Title: Aspartate ammonia-lyase (aspA), Helicobacter pylori

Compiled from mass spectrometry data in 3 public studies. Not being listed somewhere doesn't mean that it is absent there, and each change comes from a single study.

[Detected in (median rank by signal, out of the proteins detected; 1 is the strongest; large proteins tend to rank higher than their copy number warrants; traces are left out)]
* cultured cells: rank 160 of 1100 (3 studies, 52 to 1700)

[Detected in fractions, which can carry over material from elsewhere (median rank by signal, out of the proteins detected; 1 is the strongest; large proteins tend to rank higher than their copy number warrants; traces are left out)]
* cultured cells, shaving supernatant: rank 49 of 800 (1 study)

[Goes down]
* trypsin shaving vs no trypsin, 10 min, unfixed cells [shaving supernatant of live Helicobacter pylori strain J99 cells]: 1.8× (n=4)
* trypsin shaving vs no trypsin, 20 min, unfixed cells [shaving supernatant of live Helicobacter pylori strain J99 cells]: 1.6× (n=4)
* trypsin shaving vs no trypsin, 30 min, unfixed cells [shaving supernatant of live Helicobacter pylori strain J99 cells]: 1.6× (n=4)
* trypsin shaving vs no trypsin, 30 min, PFA-fixed cells [shaving supernatant of live Helicobacter pylori strain J99 cells]: 1.5× (n=4)